FOXK2, Forkhead box protein K2, Homo sapiens (entries 1 to 206 of 412)

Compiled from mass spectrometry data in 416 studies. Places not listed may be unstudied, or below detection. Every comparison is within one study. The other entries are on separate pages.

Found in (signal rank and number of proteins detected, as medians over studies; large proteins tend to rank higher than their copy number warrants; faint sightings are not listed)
- D283 Med cells — no. 1500 of 9600 (1 study)
- MAST109 cells — no. 1500 of 8700 (1 study)
- Mast97 cells — no. 1700 of 8700 (1 study)
- KCNR cells — no. 2000 of 8700 (1 study)
- OCI-AML2 cells — no. 1500 of 4400 (1 study)
- DAOY cells — no. 1900 of 7000 (1 study)
- glioma stem cells — no. 2200 of 8500 (2 studies, 1800 to 2500)
- Huh7 cells (Homo sapiens with MERS coronavirus) — no. 2000 of 6900 (1 study)
- cultured breast cell line — no. 2000 of 6900 (1 study)
- melanoma cells — no. 2100 of 7400 (1 study)
- Merkel cell carcinoma xenograft tumor (Homo sapiens with Mus musculus) — no. 2700 of 11000 (1 study)
- CD4+ T cells — no. 2300 of 7700 (1 study)
- LM3 cells — no. 2000 of 5300 (1 study)
- COR-L24 cells — no. 2500 of 8500 (1 study)
- VL-17A cells — no. 2100 of 6100 (1 study)
- IMR-32 cells — no. 1600 of 3200 (1 study)
- U937 cells — no. 2200 of 6100 (2 studies, 2200 to 2300)
- 1321N1 cells — no. 3000 of 11000 (1 study)
- iPSC-derived dopaminergic neurons — no. 2700 of 8800 (1 study)
- K029A cells — no. 2400 of 6600 (1 study)
- KBM-7 cells — no. 2600 of 7500 (1 study)
- IMR-90 cells — no. 2800 of 8500 (1 study)
- CD8+ CAR-T cells — no. 2400 of 6400 (1 study)
- stem cell-derived islets — no. 2100 of 4700 (1 study)
- tumor-associated macrophages — no. 2100 of 4700 (2 studies, 1600 to 2700)
- medulloblastoma tumor — no. 2800 of 8300 (1 study)
- neurons — no. 2400 of 5800 (1 study)
- HD-MB03 cells — no. 2100 of 4300 (2 studies, 1800 to 2400)
- NLF cells — no. 1900 of 3600 (1 study)
- HMC3 cells — no. 2900 of 8100 (2 studies, 1600 to 4100)
- SK-N-BE(2) cells — no. 2600 of 6600 (2 studies, 2500 to 2800)
- MD55A3 cells — no. 2900 of 7700 (1 study)
- LM2 cells — no. 2800 of 7400 (1 study)
- NBL-S cells — no. 2000 of 3900 (1 study)
- Ewing sarcoma cells — no. 2800 of 7300 (1 study)
- prostate cancer cells — no. 3300 of 9600 (1 study)
- SaOS-2 cells — no. 2400 of 5400 (2 studies, 920 to 4000)
- Kasumi-1 cells — no. 2200 of 4300 (2 studies, 2100 to 2300)
- double-positive cells — no. 2500 of 5800 (1 study)
- Expi293F cells — no. 2000 of 3400 (1 study)
- HCT116 cells — no. 2700 of 6300 (21 studies, middle half 2400 to 2900)
- LPS141 cells — no. 3100 of 8200 (1 study)
- A2780 cells — no. 2900 of 7300 (3 studies, 2400 to 3900)
- Jurkat cells — no. 2900 of 7100 (10 studies, middle half 2600 to 3300)
- EA.hy926 cells — no. 3100 of 7900 (2 studies, 3000 to 3200)
- NCI-H660 cells — no. 3400 of 9500 (1 study)
- KM12L4a cells — no. 2700 of 5600 (1 study)
- NB1 cells — no. 3300 of 8300 (2 studies, 2800 to 3800)
- LP-1 cells — no. 3200 of 8100 (1 study)
- SK-N-BE(2) cells (Homo sapiens with Human alphaherpesvirus 3) — no. 2700 of 5600 (1 study)
- A431 cells — no. 3200 of 8000 (2 studies, 2900 to 3500)
- MCF-7 cells — no. 3200 of 7800 (10 studies, middle half 2800 to 3800)
- SU.86.86 cells — no. 3200 of 7900 (1 study)
- MOLT-4 cells — no. 2700 of 5600 (2 studies, 2300 to 3200)
- skin fibroblasts — no. 3100 of 7300 (2 studies, 2900 to 3300)
- neural progenitor cells — no. 3100 of 7300 (3 studies, 2500 to 3900)
- LS180 cells — no. 3900 of 11000 (1 study)
- Huh7 cells (Homo sapiens with SARS coronavirus) — no. 3000 of 6500 (1 study)
- Huh7 cells (Homo sapiens with Severe acute respiratory syndrome coronavirus 2) — no. 3300 of 7600 (1 study)
- QBI-293 cells — no. 3200 of 7000 (1 study)
- MEG-01 cells — no. 3300 of 7300 (2 studies, 3100 to 3400)
- 293T cells — no. 3300 of 7600 (1 study)
- CD34+ hematopoietic stem/progenitor cells — no. 3200 of 7000 (1 study)
- T-ALL cells — no. 3300 of 7500 (1 study)
- 293T cells (Homo sapiens with Severe acute respiratory syndrome coronavirus 2) — no. 3400 of 7600 (1 study)
- N/TERT-1 keratinocytes — no. 3200 of 6900 (1 study)
- cardiac organoids — no. 3100 of 6600 (1 study)
- H460 cells — no. 3100 of 6500 (1 study)
- HEK293 cells — no. 3300 of 7100 (26 studies, middle half 3100 to 3900)
- EBC-1 cells — no. 3300 of 7100 (1 study)
- U2OS cells — no. 3400 of 7500 (8 studies, middle half 2900 to 4000)
- SK-MEL-28 cells — no. 4100 of 11000 (1 study)
- SH-SY5Y cells — no. 3400 of 7500 (12 studies, middle half 2700 to 3600)
- HepG2 cells — no. 3500 of 7800 (12 studies, middle half 2300 to 4300)
- fibroblasts (Homo sapiens with Human betaherpesvirus 5) — no. 3300 of 6900 (1 study)
- MM.1S cells — no. 3500 of 7600 (2 studies, 3400 to 3500)
- telencephalic organoids — no. 3100 of 5900 (1 study)
- luminal progenitor cells — no. 3000 of 5800 (1 study)
- embryonic stem cells — no. 3600 of 8100 (4 studies, 2200 to 4900)
- glioblastoma cells — no. 3400 of 7200 (1 study)
- SW1463 cells — no. 3700 of 8600 (1 study)
- HFFF-TERT fibroblasts (Homo sapiens with human cytomegalovirus) — no. 3400 of 7300 (1 study)
- A549 cells (Homo sapiens with Influenza A virus) — no. 3800 of 8600 (3 studies, 2200 to 4600)
- BE(2)-C cells — no. 3500 of 7400 (1 study)
- JJN-3 cells — no. 3800 of 8400 (1 study)
- A375 cells — no. 3700 of 8000 (5 studies, 3400 to 4700)
- breast tumor — no. 3100 of 5700 (2 studies, 2500 to 3700)
- SW620 cells — no. 3400 of 6800 (3 studies, 3300 to 5300)
- pancreatic neuroendocrine neoplasm — no. 3400 of 7000 (1 study)
- RKO cells — no. 3500 of 7000 (5 studies, 3200 to 5000)
- LNCaP AI cells — no. 3400 of 6700 (1 study)
- HAP1 cells — no. 3500 of 7100 (10 studies, middle half 3000 to 4100)
- VCaP cells — no. 3300 of 6300 (2 studies, 2700 to 3900)
- BeWo b30 cells — no. 2600 of 4000 (1 study)
- PSN1 cells — no. 4000 of 8900 (1 study)
- NALM-6 cells — no. 3800 of 8100 (1 study)
- SCC13 cells — no. 2800 of 4400 (1 study)
- Huh7 cells — no. 3700 of 7600 (7 studies, 2000 to 5500)
- SK-MEL-147 cells — no. 3800 of 8000 (1 study)
- medulloblastoma — no. 3700 of 7700 (2 studies, 2800 to 4600)
- HEK293T cells — no. 3700 of 7300 (16 studies, middle half 2600 to 4100)
- brain endothelial cells — no. 4000 of 8500 (1 study)
- iPSC-derived cardiomyocytes — no. 4500 of 11000 (1 study)
- RC-K8 cells — no. 3800 of 7800 (1 study)
- Flp-In T-REx 293 cells — no. 4000 of 8300 (1 study)
- HEK293 Flp-In cells — no. 4000 of 8400 (1 study)
- OCI-Ly1 cells — no. 3900 of 7900 (1 study)
- HMy2.C1R cells — no. 3800 of 7700 (1 study)
- K562 cells — no. 3800 of 7400 (12 studies, middle half 3100 to 4100)
- Ramos cells — no. 3600 of 6600 (3 studies, 3000 to 3600)
- MDA-MB-231 cells — no. 3600 of 6500 (10 studies, middle half 3200 to 4300)
- cancer cell lines — no. 3800 of 7300 (1 study)
- KYSE-270 cells — no. 4000 of 8300 (1 study)
- RD cells — no. 3900 of 7700 (2 studies, 3200 to 4600)
- choroid plexus organoids — no. 3500 of 6300 (1 study)
- A549 cells — no. 3800 of 7400 (13 studies, middle half 3300 to 4400)
- Flp-In 293 cells — no. 3900 of 7700 (1 study)
- DLD-1 cells — no. 4300 of 9300 (2 studies, 3500 to 5100)
- MIA PaCa-2 cells — no. 3700 of 6800 (5 studies, 2200 to 4700)
- lung endothelial cells — no. 4200 of 8500 (1 study)
- T-REx-293 cells — no. 4300 of 8900 (1 study)
- MEL202 R625G-DEG cells — no. 4000 of 7900 (1 study)
- PANC-1 cells — no. 3900 of 7200 (4 studies, 3600 to 4400)
- brain microvascular endothelial cells — no. 3300 of 5300 (1 study)
- Ishikawa cells — no. 3800 of 6800 (1 study)
- cerebral organoids — no. 4000 of 7500 (3 studies, 2600 to 4300)
- SK-N-BE(2)-C cells — no. 3100 of 4700 (1 study)
- A549-hACE2 cells (Homo sapiens with Severe acute respiratory syndrome coronavirus 2) — no. 3800 of 6700 (1 study)
- iPSC-derived retinal pigment epithelium — no. 4000 of 7600 (1 study)
- lymphoma cell lines — no. 4400 of 9100 (1 study)
- A549-hACE2 cells — no. 3800 of 6700 (1 study)
- SK-BR-3 cells — no. 3500 of 5700 (2 studies, 3200 to 3700)
- SK-MEL-2 cells — no. 4100 of 8000 (1 study)
- GP2d cells — no. 3600 of 6200 (1 study)
- KM12C cells — no. 3800 of 6800 (1 study)
- mesangial cells — no. 3800 of 6800 (1 study)
- SKM-1 cells — no. 3600 of 6000 (1 study)
- ovarian tumor — no. 4400 of 8900 (1 study)
- neural stem cells — no. 4300 of 8400 (2 studies, 3700 to 4800)
- kidney endothelial cells — no. 4300 of 8500 (1 study)
- HEL cells — no. 3500 of 5500 (1 study)
- OPM-2 cells — no. 4200 of 8100 (1 study)
- 22Rv1 cells — no. 3600 of 6000 (5 studies, 1900 to 4500)
- aortic endothelial cells — no. 4400 of 8600 (1 study)
- pancreatic cancer cells — no. 3700 of 6300 (3 studies, 2100 to 3800)
- THP-1 cells — no. 3700 of 6100 (5 studies, 1800 to 4300)
- SKOV3-IP1 cells — no. 3800 of 6300 (1 study)
- GAMG cells — no. 4100 of 7400 (1 study)
- A549-ACE2 cells — no. 3500 of 5400 (2 studies, 3300 to 3700)
- hESC-derived organoids — no. 4000 of 7200 (1 study)
- PC-3 cells — no. 4100 of 7200 (4 studies, 2900 to 4700)
- cardiac endothelial cells — no. 4400 of 8400 (1 study)
- aortic smooth muscle cells — no. 3500 of 5300 (1 study)
- SEM cells — no. 4300 of 8100 (1 study)
- LX-2 cells — no. 4100 of 7300 (2 studies, 3400 to 4900)
- liver sinusoidal endothelial cells — no. 4000 of 6800 (1 study)
- H1299 cells — no. 4200 of 7500 (2 studies, 3800 to 4600)
- mesenchymal stem cells — no. 4000 of 6900 (2 studies, 3900 to 4100)
- JHOC-5 cells — no. 4000 of 6900 (2 studies, 3600 to 4500)
- fibroblasts — no. 4200 of 7300 (3 studies, 3900 to 4800)
- iPSC-derived neuronal cells — no. 4200 of 7600 (1 study)
- ARPE-19 cells — no. 4400 of 8300 (1 study)
- WM239A cells — no. 4100 of 7200 (1 study)
- HFFF-TERT fibroblasts (Homo sapiens with Vaccinia virus) — no. 4100 of 6900 (2 studies, 3900 to 4200)
- MDA-MB-468 cells — no. 4600 of 8800 (2 studies)
- TT cells — no. 4400 of 8100 (1 study)
- HUVEC — no. 4600 of 8900 (2 studies, 4100 to 5200)
- A549 cells (Homo sapiens with Simian adenovirus Y25 with Severe acute respiratory syndrome coronavirus 2) — no. 3900 of 6400 (1 study)
- KM12SM cells — no. 4000 of 6700 (1 study)
- SIG-M5 cells — no. 3800 of 5800 (1 study)
- HL-60 cells — no. 3700 of 5600 (2 studies, 3400 to 4000)
- A549-ACE2 cells (Homo sapiens with Severe acute respiratory syndrome-related coronavirus) — no. 3700 of 5700 (1 study)
- foreskin fibroblasts — no. 4200 of 7200 (1 study)
- BT-549 cells — no. 4300 of 7500 (1 study)
- HCCLM3 cells — no. 3800 of 5800 (1 study)
- induced neurons — no. 4400 of 7600 (3 studies, 2800 to 4800)
- MV4-11 cells — no. 4200 of 7000 (4 studies, 3900 to 5900)
- RS4;11 cells — no. 3900 of 5800 (1 study)
- urothelial cells — no. 4400 of 7500 (1 study)
- T24 cells — no. 4500 of 7700 (2 studies, 3800 to 5200)
- BLM cells — no. 4500 of 7700 (1 study)
- gastric cancer cell lines — no. 4400 of 7500 (1 study)
- 2-cell embryo — no. 4000 of 6100 (1 study)
- T47D cells — no. 3900 of 5900 (1 study)
- EOL-1 cells — no. 3900 of 5900 (1 study)
- Caco-2 cells (Homo sapiens with Severe acute respiratory syndrome coronavirus 2) — no. 4400 of 7400 (1 study)
- blood outgrowth endothelial cells — no. 4700 of 8300 (1 study)
- colorectal cancer organoids — no. 4100 of 6200 (1 study)
- MCF7 and T47D cells — no. 4400 of 7400 (1 study)
- breast — no. 4000 of 5900 (1 study)
- Caco-2 cells — no. 4500 of 7400 (1 study)
- A549-ACE2 cells (Homo sapiens with Severe acute respiratory syndrome coronavirus 2) — no. 3900 of 5700 (3 studies, 3300 to 4400)
- liver endothelial cells — no. 4800 of 8400 (1 study)
- induced pluripotent stem cells — no. 4600 of 7800 (9 studies, middle half 4300 to 4700)
- Calu-3 cells (Homo sapiens with Severe acute respiratory syndrome coronavirus 2) — no. 4500 of 7400 (3 studies, 4300 to 5300)
- OV231 cells — no. 4400 of 7200 (1 study)
- UT-7 cells — no. 4000 of 5900 (1 study)
- SW480 cells — no. 4300 of 6900 (5 studies, 1900 to 5400)
- BJ-5ta cells — no. 4200 of 6400 (1 study)
- trophectoderm-like cells — no. 4900 of 8600 (1 study)
- LNCaP cells — no. 4600 of 7700 (2 studies, 4500 to 4600)
- urothelial cells (Homo sapiens with BK polyomavirus) — no. 4600 of 7500 (1 study)
- valve interstitial cells — no. 4600 of 7600 (1 study)
- iPSC-derived neural cells — no. 4800 of 8300 (1 study)
- HEL92.1.7 cells — no. 4100 of 5800 (1 study)
- GSC456 glioblastoma stem cells — no. 4500 of 7000 (1 study)